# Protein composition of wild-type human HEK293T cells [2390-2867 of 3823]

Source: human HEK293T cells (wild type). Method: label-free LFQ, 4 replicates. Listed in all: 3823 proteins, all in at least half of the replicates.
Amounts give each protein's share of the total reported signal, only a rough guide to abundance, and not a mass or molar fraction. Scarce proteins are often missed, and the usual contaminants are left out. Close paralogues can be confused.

Polyglutamine-binding protein 1 (PQBP1): 26 ppm; Cytochrome c oxidase assembly factor 3 homolog, mitochondrial (COA3): 26 ppm; Phosphorylated adapter RNA export protein (PHAX): 26 ppm; Putative hydrolase DDAH2 (DDAH2): 26 ppm; Cytoplasmic FMR1-interacting protein 2 (CYFIP2): 26 ppm; Prostaglandin F2 receptor negative regulator (PTGFRN): 26 ppm; Sepiapterin reductase (SPR): 26 ppm; Large ribosomal subunit protein uL4m (MRPL4): 26 ppm; RalBP1-associated Eps domain-containing protein 1 (REPS1): 26 ppm; Synaptosomal-associated protein 23 (SNAP23): 26 ppm; F-box only protein 22 (FBXO22): 26 ppm; L-2-hydroxyglutarate dehydrogenase, mitochondrial (L2HGDH): 26 ppm.
Eukaryotic translation initiation factor 4E type 2 (EIF4E2): 25 ppm; Histone H1.0 (H1-0): 25 ppm; Chromodomain-helicase-DNA-binding protein 8 (CHD8): 25 ppm; DnaJ homolog subfamily A member 3, mitochondrial (DNAJA3): 25 ppm; Serine--tRNA ligase, mitochondrial (SARS2): 25 ppm; Transcription elongation factor A protein-like 4 (TCEAL4): 25 ppm; Chromatin assembly factor 1 subunit A (CHAF1A): 25 ppm; Ubiquitin-conjugating enzyme E2 E2 (UBE2E2/UBE2E3): 25 ppm; Lysosomal acid glucosylceramidase (GBA1): 25 ppm; BRISC complex subunit Abraxas 2 (ABRAXAS2): 25 ppm; Protein IWS1 homolog (IWS1): 25 ppm; DCN1-like protein 5 (DCUN1D5): 25 ppm.
Calcium load-activated calcium channel (TMCO1): 25 ppm; Cysteine desulfurase (NFS1): 25 ppm; Cathepsin B (CTSB): 25 ppm; Large ribosomal subunit protein mL43 (MRPL43): 25 ppm; Mitotic spindle assembly checkpoint protein MAD1 (MAD1L1): 25 ppm; Histone-lysine N-methyltransferase NSD2 (NSD2): 25 ppm; Protein transport protein Sec23B (SEC23B): 25 ppm; Histone chaperone ASF1B (ASF1B): 25 ppm; AT-rich interactive domain-containing protein 1A (ARID1A): 25 ppm; Zinc finger protein 768 (ZNF768): 25 ppm; CDGSH iron-sulfur domain-containing protein 1 (CISD1): 25 ppm; Pyruvate dehydrogenase protein X component, mitochondrial (PDHX): 25 ppm.
Protein BUD31 homolog (BUD31): 25 ppm; Histone H2AX (H2AX): 25 ppm; Annexin A1 (ANXA1): 25 ppm; Pre-mRNA-processing factor 17 (CDC40): 25 ppm; Choline-phosphate cytidylyltransferase A (PCYT1A): 25 ppm; Spastin (SPAST): 25 ppm; G patch domain-containing protein 4 (GPATCH4): 25 ppm; A-kinase anchor protein 8-like (AKAP8L): 25 ppm; Kinesin light chain 2 (KLC2): 25 ppm; Small ribosomal subunit protein mS25 (MRPS25): 25 ppm; Ras-related protein Rab-4A (RAB4A): 25 ppm; Protein BRICK1 (BRK1): 25 ppm.
Cytoplasmic dynein 2 heavy chain 1 (DYNC2H1): 25 ppm; Abl interactor 2 (ABI2): 25 ppm; Phosphomannomutase 2 (PMM2): 25 ppm; Cyclin-dependent kinase 9 (CDK9): 25 ppm; Pre-mRNA-splicing factor CWC22 homolog (CWC22): 24 ppm; Dihydropyrimidinase-related protein 4 (DPYSL4): 24 ppm; Leukocyte elastase inhibitor (SERPINB1): 24 ppm; Serine palmitoyltransferase 1 (SPTLC1): 24 ppm; Gamma-tubulin complex component 3 (TUBGCP3): 24 ppm; Exocyst complex component 8 (EXOC8): 24 ppm; Pre-mRNA-splicing factor 38A (PRPF38A): 24 ppm; Transcriptional regulator ATRX (ATRX): 24 ppm.
ATP synthase mitochondrial F1 complex assembly factor 1 (ATPAF1): 24 ppm; WASH complex subunit 2C (WASHC2C/WASHC2A): 24 ppm; Zinc finger protein 503 (ZNF503): 24 ppm; Nuclear cap-binding protein subunit 2 (NCBP2): 24 ppm; Cyclin-A2 (CCNA2): 24 ppm; Serine/threonine-protein kinase SMG1 (SMG1): 24 ppm; Proteasome assembly chaperone 2 (PSMG2): 24 ppm; Protein arginine N-methyltransferase 3 (PRMT3): 24 ppm; Diphthine methyl ester synthase (DPH5): 24 ppm; ER membrane protein complex subunit 8 (EMC8): 24 ppm; Zinc finger CCCH domain-containing protein 18 (ZC3H18): 24 ppm; THO complex subunit 6 (THOC6): 24 ppm.
Zinc finger protein 280C (ZNF280C): 24 ppm; Protein LLP homolog (LLPH): 24 ppm; Nipped-B-like protein (NIPBL): 24 ppm; Geranylgeranyl transferase type-2 subunit beta (RABGGTB): 24 ppm; Interferon regulatory factor 3 (IRF3): 24 ppm; Sex comb on midleg-like protein 2 (SCML2): 24 ppm; COX assembly mitochondrial protein homolog (CMC1): 24 ppm; Cell division cycle protein 27 homolog (CDC27): 24 ppm; Elongator complex protein 3 (ELP3): 24 ppm; Syntaxin-binding protein 2 (STXBP2): 24 ppm; Protein Hook homolog 1 (HOOK1): 24 ppm; Glomulin (GLMN): 24 ppm.
Exocyst complex component 1 (EXOC1): 24 ppm; CDK5 regulatory subunit-associated protein 2 (CDK5RAP2): 24 ppm; E3 ubiquitin-protein ligase RNF114 (RNF114): 24 ppm; Ran-binding protein 9 (RANBP9): 24 ppm; SUZ RNA-binding domain-containing (SZRD1): 24 ppm; Transcription initiation factor IIB (GTF2B): 24 ppm; RWD domain-containing protein 1 (RWDD1): 24 ppm; DNA polymerase epsilon subunit 3 (POLE3): 23 ppm; Large ribosomal subunit protein mL45 (MRPL45): 23 ppm; Microtubule-associated protein RP/EB family member 2 (MAPRE2): 23 ppm; Diphosphomevalonate decarboxylase (MVD): 23 ppm; Probable RNA-binding protein EIF1AD (EIF1AD): 23 ppm.
Cyclin-dependent kinases regulatory subunit 2 (CKS2): 23 ppm; Ubiquitin-conjugating enzyme E2 A (UBE2A): 23 ppm; Arsenite methyltransferase (AS3MT): 23 ppm; ATP-dependent RNA helicase DDX24 (DDX24): 23 ppm; TRPM8 channel-associated factor 1 (TCAF1): 23 ppm; Selenoprotein F (SELENOF): 23 ppm; Methanethiol oxidase (SELENBP1): 23 ppm; Electron transfer flavoprotein-ubiquinone oxidoreductase, mitochondrial (ETFDH): 23 ppm; Exocyst complex component 2 (EXOC2): 23 ppm; Phosphatidylinositol 5-phosphate 4-kinase type-2 alpha (PIP4K2A): 23 ppm; Switch-associated protein 70 (SWAP70): 23 ppm; TBC1 domain family member 13 (TBC1D13): 23 ppm.
Pre-mRNA-splicing factor ATP-dependent RNA helicase PRP16 (DHX38): 23 ppm; 3-ketoacyl-CoA thiolase, peroxisomal (ACAA1): 23 ppm; Disks large homolog 1 (DLG1): 23 ppm; Cysteine protease ATG4B (ATG4B): 23 ppm; Glycogenin-1 (GYG1): 23 ppm; Histone acetyltransferase p300 (EP300): 23 ppm; Polypyrimidine tract-binding protein 2 (PTBP2): 23 ppm; Nucleobindin-1 (NUCB1): 23 ppm; 2-oxoadipate dehydrogenase complex component E1 (DHTKD1): 23 ppm; Ferrochelatase, mitochondrial (FECH): 23 ppm; Synaptojanin-2-binding protein (SYNJ2BP): 23 ppm; DNA replication complex GINS protein PSF2 (GINS2): 23 ppm.
Protein PRRC1 (PRRC1): 23 ppm; Transforming acidic coiled-coil-containing protein 3 (TACC3): 23 ppm; THO complex subunit 1 (THOC1): 23 ppm; Ubiquitin carboxyl-terminal hydrolase 48 (USP48): 23 ppm; DNA-directed RNA polymerase I subunit RPA1 (POLR1A): 23 ppm; Endoplasmic reticulum membrane protein complex subunit 7 (EMC7): 23 ppm; Coiled-coil domain-containing protein 43 (CCDC43): 23 ppm; Neuroplastin (NPTN): 23 ppm; Nuclear pore complex protein Nup85 (NUP85): 23 ppm; Large ribosomal subunit protein uL13m (MRPL13): 23 ppm; Epsin-1 (EPN1): 23 ppm; TGF-beta-activated kinase 1 and MAP3K7-binding protein 1 (TAB1): 23 ppm.
Putative E3 ubiquitin-protein ligase UBR7 (UBR7): 23 ppm; Protein Niban 2 (NIBAN2): 23 ppm; Pre-mRNA-splicing factor ISY1 homolog (ISY1): 23 ppm; Geminin (GMNN): 23 ppm; Nucleolar protein 10 (NOL10): 23 ppm; Extended synaptotagmin-2 (ESYT2): 23 ppm; AP-3 complex subunit sigma-1 (AP3S1): 23 ppm; Protein FAM114A2 (FAM114A2): 23 ppm; Bridge-like lipid transfer protein family member 3A (BLTP3A): 23 ppm; Nucleoporin NUP35 (NUP35): 23 ppm; Interferon regulatory factor 2-binding protein 1 (IRF2BP1): 23 ppm; Ribonucleases P/MRP protein subunit POP1 (POP1): 22 ppm.
Replication termination factor 2 (RTF2): 22 ppm; Peroxisomal membrane protein PEX14 (PEX14): 22 ppm; Armadillo repeat-containing protein 1 (ARMC1): 22 ppm; Metallothionein-1X (MT1X/MT1G/MT2A/…): 22 ppm; ATP-dependent DNA helicase Q5 (RECQL5): 22 ppm; Nuclear receptor-binding protein (NRBP1): 22 ppm; PAX3- and PAX7-binding protein 1 (PAXBP1): 22 ppm; Pseudouridylate synthase 1 homolog (PUS1): 22 ppm; ADP-ribosylation factor GTPase-activating protein 2 (ARFGAP2): 22 ppm; Msx2-interacting protein (SPEN): 22 ppm; GDP-L-fucose synthase (GFUS): 22 ppm; Progranulin (GRN): 22 ppm.
Galectin-1 (LGALS1): 22 ppm; Kinesin-like protein KIF1A (KIF1A): 22 ppm; Glutathione synthetase (GSS): 22 ppm; Actin-related protein 2/3 complex subunit 5-like protein (ARPC5L): 22 ppm; Origin recognition complex subunit 3 (ORC3): 22 ppm; Dr1-associated corepressor (DRAP1): 22 ppm; Transmembrane 9 superfamily member 4 (TM9SF4): 22 ppm; Large ribosomal subunit protein uL3m (MRPL3): 22 ppm; Origin recognition complex subunit 5 (ORC5): 22 ppm; Ubiquitin-conjugating enzyme E2 G1 (UBE2G1): 22 ppm; Nucleoside diphosphate kinase 3 (NME3): 22 ppm; THO complex subunit 5 (THOC5): 22 ppm.
Mitochondrial glutamate carrier 1 (SLC25A22/SLC25A18): 22 ppm; Gem-associated protein 6 (GEMIN6): 22 ppm; KRR1 small subunit processome component homolog (KRR1): 22 ppm; Endoplasmic reticulum-Golgi intermediate compartment protein 1 (ERGIC1): 22 ppm; Microtubule-actin cross-linking factor 1, isoforms 1/2/3/4/5 (MACF1): 21 ppm; pre-mRNA 3' end processing protein WDR33 (WDR33): 21 ppm; Rab GTPase-activating protein 1 (RABGAP1): 21 ppm; Retinal rod rhodopsin-sensitive cGMP 3',5'-cyclic phosphodiesterase subunit delta (PDE6D): 21 ppm; NADH dehydrogenase [ubiquinone] iron-sulfur protein 7, mitochondrial (NDUFS7): 21 ppm; Zinc finger protein 346 (ZNF346): 21 ppm; E3 ubiquitin-protein ligase CBL (CBL): 21 ppm; Small ribosomal subunit protein bS6m (MRPS6): 21 ppm.
Mitochondrial antiviral-signaling protein (MAVS): 21 ppm; Oxysterol-binding protein-related protein 9 (OSBPL9): 21 ppm; Large ribosomal subunit protein mL48 (MRPL48): 21 ppm; YEATS domain-containing protein 4 (YEATS4): 21 ppm; Mitochondrial dicarboxylate carrier (SLC25A10): 21 ppm; HAUS augmin-like complex subunit 6 (HAUS6): 21 ppm; Splicing factor C9orf78 (C9orf78): 21 ppm; Ubiquitin-conjugating enzyme E2 Z (UBE2Z): 21 ppm; Stromal membrane-associated protein 1 (SMAP1): 21 ppm; Actin-histidine N-methyltransferase (SETD3): 21 ppm; Survival motor neuron protein (SMN1): 21 ppm; Sodium/potassium-transporting ATPase subunit beta-1 (ATP1B1): 21 ppm.
Phosducin-like protein 3 (PDCL3): 21 ppm; Programmed cell death protein 2-like (PDCD2L): 21 ppm; RNA-binding motif, single-stranded-interacting protein 1 (RBMS1): 21 ppm; ADP-ribosylation factor GTPase-activating protein 1 (ARFGAP1): 21 ppm; Protein tyrosine phosphatase type IVA 2 (PTP4A2): 21 ppm; MICAL-like protein 1 (MICALL1): 21 ppm; Anaphase-promoting complex subunit 7 (ANAPC7): 21 ppm; Ubiquinol-cytochrome c reductase complex assembly factor 2 (UQCC2): 21 ppm; E3 ubiquitin-protein ligase RBBP6 (RBBP6): 21 ppm; Proline-rich AKT1 substrate 1 (AKT1S1): 21 ppm; Huntingtin-interacting protein 1 (HIP1): 21 ppm; NADH dehydrogenase [ubiquinone] 1 beta subcomplex subunit 11, mitochondrial (NDUFB11): 21 ppm.
AT-rich interactive domain-containing protein 3B (ARID3B): 21 ppm; FH1/FH2 domain-containing protein 1 (FHOD1): 21 ppm; La-related protein 4 (LARP4): 21 ppm; Hydroxymethylglutaryl-CoA lyase, mitochondrial (HMGCL): 21 ppm; DNA-directed RNA polymerase III subunit RPC4 (POLR3D): 21 ppm; Proteasomal ATPase-associated factor 1 (PAAF1): 21 ppm; Death-inducer obliterator 1 (DIDO1): 21 ppm; SWI/SNF-related matrix-associated actin-dependent regulator of chromatin subfamily D member 2 (SMARCD2): 21 ppm; Ubiquitin carboxyl-terminal hydrolase 19 (USP19): 21 ppm; WD repeat-containing protein 54 (WDR54): 21 ppm; Transmembrane protein 11, mitochondrial (TMEM11): 21 ppm; Mapk-regulated corepressor-interacting protein 1 (MCRIP1): 21 ppm.
Tyrosine-protein phosphatase non-receptor type 23 (PTPN23): 21 ppm; Small ribosomal subunit protein mS40 (MRPS18B): 20 ppm; mRNA cap guanine-N(7) methyltransferase (RNMT): 20 ppm; E3 ubiquitin-protein ligase RING1 (RING1): 20 ppm; E3 ubiquitin-protein ligase ZNF598 (ZNF598): 20 ppm; Valine--tRNA ligase, mitochondrial (VARS2): 20 ppm; Notchless protein homolog 1 (NLE1): 20 ppm; RNA 3'-terminal phosphate cyclase-like protein (RCL1): 20 ppm; Probable bifunctional dTTP/UTP pyrophosphatase/methyltransferase protein (ASMTL): 20 ppm; Dehydrogenase/reductase SDR family member 4 (DHRS4): 20 ppm; Coiled-coil domain-containing protein 97 (CCDC97): 20 ppm; NF-kappa-B essential modulator (IKBKG): 20 ppm.
Peroxisomal biogenesis factor 19 (PEX19/DCAF8): 20 ppm; Aspartyl/asparaginyl beta-hydroxylase (ASPH): 20 ppm; Alpha- and gamma-adaptin-binding protein p34 (AAGAB): 20 ppm; Protein VAC14 homolog (VAC14): 20 ppm; MICOS complex subunit MIC26 (APOO): 20 ppm; DNA replication complex GINS protein PSF1 (GINS1): 20 ppm; Large ribosomal subunit protein uL14m (MRPL14): 20 ppm; Origin recognition complex subunit 2 (ORC2): 20 ppm; Oxysterol-binding protein-related protein 11 (OSBPL11): 20 ppm; Cytosolic Fe-S cluster assembly factor NUBP2 (NUBP2): 20 ppm; Mitochondrial genome maintenance exonuclease 1 (MGME1): 20 ppm; V-type proton ATPase subunit C 1 (ATP6V1C1): 20 ppm.
Small ribosomal subunit protein uS11m (MRPS11): 20 ppm; Serine racemase (SRR): 20 ppm; Glycolipid transfer protein (GLTP): 20 ppm; Dachshund homolog 1 (DACH1): 20 ppm; Enoyl-[acyl-carrier-protein] reductase, mitochondrial (MECR): 20 ppm; Voltage-gated monoatomic cation channel TMEM109 (TMEM109): 20 ppm; EKC/KEOPS complex subunit LAGE3 (LAGE3): 20 ppm; Guanine nucleotide-exchange factor SEC12 (PREB): 20 ppm; Dephospho-CoA kinase domain-containing protein (DCAKD): 20 ppm; Large ribosomal subunit protein uL10m (MRPL10): 20 ppm; Protein LSM14 homolog B (LSM14B): 20 ppm; Large ribosomal subunit protein uL16m (MRPL16): 20 ppm.
Phosphorylase b kinase regulatory subunit alpha, skeletal muscle isoform (PHKA1): 20 ppm; Peripheral plasma membrane protein CASK (CASK): 20 ppm; Nucleolar protein 14 (NOP14): 20 ppm; Anillin (ANLN): 20 ppm; DNA-directed RNA polymerase II subunit RPB7 (POLR2G): 20 ppm; DNA-directed RNA polymerase I subunit RPA34 (POLR1G): 20 ppm; Vacuolar protein-sorting-associated protein 36 (VPS36): 20 ppm; Axin interactor, dorsalization-associated protein (AIDA): 20 ppm; Small subunit processome component 20 homolog (UTP20): 20 ppm; PHD finger protein 3 (PHF3): 20 ppm; Glutamine amidotransferase-like class 1 domain-containing protein 1 (GATD1): 20 ppm; NADH dehydrogenase [ubiquinone] 1 subunit C2 (NDUFC2): 20 ppm.
Large ribosomal subunit protein bL21m (MRPL21): 19 ppm; Dipeptidyl peptidase 9 (DPP9): 19 ppm; Eukaryotic translation initiation factor 4 gamma 3 (EIF4G3): 19 ppm; Galectin-related protein (LGALSL): 19 ppm; NAD kinase 2, mitochondrial (NADK2): 19 ppm; Beta-arrestin-2 (ARRB2): 19 ppm; Exosome complex component CSL4 (EXOSC1): 19 ppm; Splicing regulator SDE2 (SDE2): 19 ppm; Golgi-associated PDZ and coiled-coil motif-containing protein (GOPC): 19 ppm; Proliferation marker protein Ki-67 (MKI67): 19 ppm; Receptor expression-enhancing protein 5 (REEP5): 19 ppm; PDZ and LIM domain protein 7 (PDLIM7): 19 ppm.
Armadillo repeat-containing protein 6 (ARMC6): 19 ppm; Peptidyl-prolyl cis-trans isomerase-like 3 (PPIL3): 19 ppm; Protein MAK16 homolog (MAK16): 19 ppm; Retinoid-inducible serine carboxypeptidase (SCPEP1): 19 ppm; Kinesin-like protein KIFC1 (KIFC1): 19 ppm; tRNA (guanine-N(7)-)-methyltransferase non-catalytic subunit WDR4 (WDR4): 19 ppm; GRIP and coiled-coil domain-containing protein 2 (GCC2): 19 ppm; Geranylgeranyl pyrophosphate synthase (GGPS1): 19 ppm; cAMP-regulated phosphoprotein 19 (ARPP19): 19 ppm; 10 kDa heat shock protein, mitochondrial (HSPE1-MOB4): 19 ppm; Keratin, type II cytoskeletal 8 (KRT8): 19 ppm; tRNA (adenine(58)-N(1))-methyltransferase catalytic subunit TRMT61A (TRMT61A): 19 ppm.
Serine hydrolase BPHL (BPHL): 19 ppm; La-related protein 7 (LARP7): 19 ppm; Kinetochore protein Spc25 (SPC25): 19 ppm; Synaptogyrin-2 (SYNGR2): 19 ppm; Large ribosomal subunit protein mL65 (MRPS30): 19 ppm; Reactive oxygen species modulator 1 (ROMO1): 19 ppm; TRAF-type zinc finger domain-containing protein 1 (TRAFD1): 19 ppm; ATP-dependent RNA helicase SUPV3L1, mitochondrial (SUPV3L1): 19 ppm; Ribosome quality control complex subunit TCF25 (TCF25): 19 ppm; Protein argonaute-2 (AGO2): 19 ppm; Pseudouridylate synthase TRUB1 (TRUB1): 19 ppm; Receptor-type tyrosine-protein phosphatase F (PTPRF): 19 ppm.
Vasodilator-stimulated phosphoprotein (VASP): 19 ppm; DnaJ homolog subfamily C member 10 (DNAJC10): 19 ppm; Cytotoxic granule associated RNA binding protein TIA1 (TIA1): 18 ppm; N-acetyltaurine hydrolase (PTER): 18 ppm; Myc box-dependent-interacting protein 1 (BIN1): 18 ppm; Retinoblastoma-binding protein 5 (RBBP5): 18 ppm; Inactive hydroxysteroid dehydrogenase-like protein 1 (HSDL1): 18 ppm; Transcription elongation factor SPT4 (SUPT4H1): 18 ppm; Structural maintenance of chromosomes protein 6 (SMC6): 18 ppm; Kinetochore-associated protein 1 (KNTC1): 18 ppm; Retinol-binding protein 1 (RBP1): 18 ppm; Serine/threonine-protein kinase Chk1 (CHEK1): 18 ppm.
Myosin phosphatase Rho-interacting protein (MPRIP): 18 ppm; Histone H1.4 (H1-4): 18 ppm; GPN-loop GTPase 1 (GPN1): 18 ppm; Ubiquitin carboxyl-terminal hydrolase 47 (USP47): 18 ppm; Large ribosomal subunit protein uL1m (MRPL1): 18 ppm; CD151 antigen (CD151): 18 ppm; tRNA (guanine(6)-N(2))-methyltransferase THUMP3 (THUMPD3): 18 ppm; Fatty acyl-CoA reductase 1 (FAR1): 18 ppm; Lysosomal Pro-X carboxypeptidase (PRCP): 18 ppm; Phosphatidylinositol 5-phosphate 4-kinase type-2 gamma (PIP4K2C): 18 ppm; UV excision repair protein RAD23 homolog A (RAD23A): 18 ppm; ADP-ribosylation factor 6 (ARF6): 18 ppm.
Ribosomal protein S6 kinase alpha-1 (RPS6KA1): 18 ppm; Adaptin ear-binding coat-associated protein 2 (NECAP2): 18 ppm; Serine/threonine-protein kinase 4 (STK4): 18 ppm; Zinc finger MYM-type protein 4 (ZMYM4): 18 ppm; SNARE-associated protein Snapin (SNAPIN): 18 ppm; Regulator of nonsense transcripts 2 (UPF2): 18 ppm; Junctional adhesion molecule C (JAM3): 18 ppm; SLIT-ROBO Rho GTPase-activating protein 2 (SRGAP2/SRGAP2B): 18 ppm; A-kinase anchor protein 9 (AKAP9): 18 ppm; Pericentriolar material 1 protein (PCM1): 18 ppm; TIMELESS-interacting protein (TIPIN): 18 ppm; Guanylate kinase (GUK1): 18 ppm.
Septin-6 (SEPTIN6): 18 ppm; Protein O-glucosyltransferase 3 (POGLUT3): 18 ppm; BRISC and BRCA1-A complex member 2 (BABAM2): 18 ppm; Vesicle-associated membrane protein 8 (VAMP8): 18 ppm; Ribonuclease P protein subunit p20 (POP7): 18 ppm; Dipeptidyl peptidase 1 (CTSC): 18 ppm; Protein-lysine N-trimethyltransferase SMYD5 (SMYD5): 18 ppm; MAGUK p55 subfamily member 2 (MPP2): 18 ppm; Dihydroxyacetone phosphate acyltransferase (GNPAT): 18 ppm; Putative ATP-dependent RNA helicase DHX57 (DHX57): 18 ppm; Deoxyribonuclease-2-alpha (DNASE2): 18 ppm; Saccharopine dehydrogenase-like oxidoreductase (SCCPDH): 18 ppm.
Ribosomal protein eL22-like (RPL22L1): 17 ppm; TOX high mobility group box family member 4 (TOX4): 17 ppm; Rho guanine nucleotide exchange factor 7 (ARHGEF7): 17 ppm; Mothers against decapentaplegic homolog 5 (SMAD5): 17 ppm; Neurofilament light polypeptide (NEFL): 17 ppm; Inverted formin-2 (INF2): 17 ppm; Cytosolic Fe-S cluster assembly factor NUBP1 (NUBP1): 17 ppm; Prefoldin subunit 4 (PFDN4): 17 ppm; Serine/threonine-protein kinase PLK1 (PLK1): 17 ppm; Trafficking protein particle complex subunit 11 (TRAPPC11): 17 ppm; Secretory carrier-associated membrane protein 1 (SCAMP1): 17 ppm; Protein phosphatase EYA3 (EYA3): 17 ppm.
Esterase OVCA2 (OVCA2): 17 ppm; Protein ecdysoneless homolog (ECD): 17 ppm; Plakophilin-2 (PKP2): 17 ppm; Multiple inositol polyphosphate phosphatase 1 (MINPP1): 17 ppm; ADP-dependent glucokinase (ADPGK): 17 ppm; Glutamate--cysteine ligase catalytic subunit (GCLC): 17 ppm; Grancalcin (GCA): 17 ppm; Translation initiation factor eIF2 assembly protein (CDC123): 17 ppm; ADP-ribosylation factor-like protein 2-binding protein (ARL2BP): 17 ppm; Protein numb homolog (NUMB): 17 ppm; Periphilin-1 (PPHLN1): 17 ppm; Poliovirus receptor (PVR): 17 ppm.
Acyl-CoA-binding domain-containing protein 6 (ACBD6): 17 ppm; Recombining binding protein suppressor of hairless (RBPJ): 17 ppm; Mitochondrial fission 1 protein (FIS1): 17 ppm; Abasic site processing protein HMCES (HMCES): 17 ppm; Kinesin-like protein KIF22 (KIF22): 17 ppm; Splicing factor, arginine/serine-rich 19 (SCAF1): 17 ppm; FAS-associated death domain protein (FADD): 17 ppm; Dynactin subunit 5 (DCTN5): 17 ppm; Tetraspanin-6 (TSPAN6): 17 ppm; Large ribosomal subunit protein bL17m (MRPL17): 17 ppm; tRNA (guanine(26)-N(2))-dimethyltransferase (TRMT1): 17 ppm; Nucleoside diphosphate kinase homolog 7 (NME7): 17 ppm.
Slit homolog 2 protein (SLIT2): 17 ppm; ARF GTPase-activating protein GIT1 (GIT1): 17 ppm; Aryl hydrocarbon receptor nuclear translocator (ARNT): 17 ppm; Ras-related protein R-Ras2 (RRAS2): 17 ppm; Tumor susceptibility gene 101 protein (TSG101): 17 ppm; Protein SCO2 homolog, mitochondrial (SCO2): 17 ppm; Copper homeostasis protein cutC homolog (CUTC): 17 ppm; Lysophosphatidylcholine acyltransferase 1 (LPCAT1): 17 ppm; Trafficking protein particle complex subunit 1 (TRAPPC1): 17 ppm; CCR4-NOT transcription complex subunit 2 (CNOT2): 17 ppm; Tudor-interacting repair regulator protein (NUDT16L1): 17 ppm; CCR4-NOT transcription complex subunit 9 (CNOT9): 17 ppm.
Ubiquitin-conjugating enzyme E2 D1 (UBE2D1/UBE2D4): 17 ppm; NADH-cytochrome b5 reductase 1 (CYB5R1): 17 ppm; Cyclin-K (CCNK): 17 ppm; Uncharacterized protein C11orf98 (C11orf98): 17 ppm; Integrator complex subunit 7 (INTS7): 17 ppm; RecQ-like DNA helicase BLM (BLM): 17 ppm; Wings apart-like protein homolog (WAPL): 16 ppm; Very-long-chain (3R)-3-hydroxyacyl-CoA dehydratase 2 (HACD2): 16 ppm; Transcriptional activator protein Pur-alpha (PURA): 16 ppm; Translation initiation factor eIF2B subunit delta (EIF2B4): 16 ppm; WD repeat and FYVE domain-containing protein 1 (WDFY1): 16 ppm; Quinone oxidoreductase-like protein 1 (CRYZL1): 16 ppm.
Negative elongation factor E (NELFE): 16 ppm; 2-oxoisovalerate dehydrogenase subunit alpha, mitochondrial (BCKDHA): 16 ppm; Ester hydrolase C11orf54 (C11orf54): 16 ppm; Exocyst complex component 7 (EXOC7): 16 ppm; Mortality factor 4-like protein 2 (MORF4L2): 16 ppm; Guanine nucleotide-binding protein subunit alpha-13 (GNA13): 16 ppm; DNA excision repair protein ERCC-6-like (ERCC6L): 16 ppm; Protein PAXX (PAXX): 16 ppm; Arginine/serine-rich coiled-coil protein 2 (RSRC2): 16 ppm; Surfeit locus protein 6 (SURF6): 16 ppm; RNA-binding protein 27 (RBM27): 16 ppm; Prenylcysteine oxidase 1-like (PCYOX1L): 16 ppm.
Alpha-aminoadipic semialdehyde synthase, mitochondrial (AASS): 16 ppm; Mitochondrial chaperone BCS1 (BCS1L): 16 ppm; Dynein axonemal assembly factor 10 (DNAAF10): 16 ppm; Cilia- and flagella-associated protein 36 (CFAP36): 16 ppm; Structural maintenance of chromosomes protein 5 (SMC5): 16 ppm; Cip1-interacting zinc finger protein (CIZ1): 16 ppm; Probable ATP-dependent RNA helicase DHX37 (DHX37): 16 ppm; Bromodomain-containing protein 3 (BRD3): 16 ppm; ADP-ribosylhydrolase ARH3 (ADPRS): 16 ppm; Pre-rRNA-processing protein TSR2 homolog (TSR2): 16 ppm; Secernin-2 (SCRN2): 16 ppm; Nucleolar protein 9 (NOP9): 16 ppm.
HIRA-interacting protein 3 (HIRIP3): 16 ppm; FUN14 domain-containing protein 2 (FUNDC2): 16 ppm; 5'(3')-deoxyribonucleotidase, cytosolic type (NT5C): 16 ppm; Ubiquitin-protein ligase E3A (UBE3A): 16 ppm; Zinc finger protein-like 1 (ZFPL1): 16 ppm; DNA mismatch repair protein Msh3 (MSH3): 16 ppm; Dynactin subunit 6 (DCTN6): 16 ppm; Cytochrome b5 type B (CYB5B): 16 ppm; Calcium/calmodulin-dependent protein kinase type 1 (CAMK1): 16 ppm; Protein TASOR (TASOR): 16 ppm; Centromere protein H (CENPH): 16 ppm; Neurabin-2 (PPP1R9B): 16 ppm.
Serine/threonine-protein kinase tousled-like 2 (TLK2): 16 ppm; Actin-binding protein WASF2 (WASF2): 16 ppm; Bifunctional polynucleotide phosphatase/kinase (PNKP): 16 ppm; Polycomb protein EED (EED): 16 ppm; PITH domain-containing protein 1 (PITHD1): 16 ppm; Alanyl-tRNA editing protein Aarsd1 (AARSD1): 16 ppm; Carbamoyl-phosphate synthase [ammonia], mitochondrial (CPS1): 16 ppm; Methionine synthase (MTR): 16 ppm; UPF0488 protein C8orf33 (C8orf33): 16 ppm; Caspase-3 (CASP3): 16 ppm; BAG family molecular chaperone regulator 3 (BAG3): 16 ppm; Probable ATP-dependent RNA helicase DDX10 (DDX10): 16 ppm.
Zinc finger CCHC domain-containing protein 3 (ZCCHC3): 15 ppm; Serine/threonine-protein kinase Chk2 (CHEK2): 15 ppm; Tuftelin-interacting protein 11 (TFIP11): 15 ppm; Interferon-induced protein with tetratricopeptide repeats 5 (IFIT5): 15 ppm; RNA exonuclease 4 (REXO4): 15 ppm; Ras-related GTP-binding protein C (RRAGC/RRAGD): 15 ppm; Sterol O-acyltransferase 1 (SOAT1): 15 ppm; LIM domain-containing protein 1 (LIMD1): 15 ppm; Pyridoxal kinase (PDXK): 15 ppm; Coxsackievirus and adenovirus receptor (CXADR): 15 ppm; Rho guanine nucleotide exchange factor 1 (ARHGEF1): 15 ppm; rRNA methyltransferase 3, mitochondrial (MRM3): 15 ppm.
Sodium bicarbonate cotransporter 3 (SLC4A7): 15 ppm; Transformation/transcription domain-associated protein (TRRAP): 15 ppm; Transcription factor Jun (JUN): 15 ppm; Guanine nucleotide-binding protein-like 3-like protein (GNL3L): 15 ppm; ADP-ribosylation factor-like protein 6-interacting protein 4 (ARL6IP4): 15 ppm; GPALPP motifs-containing protein 1 (GPALPP1): 15 ppm; RAF proto-oncogene serine/threonine-protein kinase (RAF1): 15 ppm; Delta(24)-sterol reductase (DHCR24): 15 ppm; COX assembly mitochondrial protein 2 homolog (CMC2): 15 ppm; Adenosine 5'-monophosphoramidase HINT3 (HINT3): 15 ppm.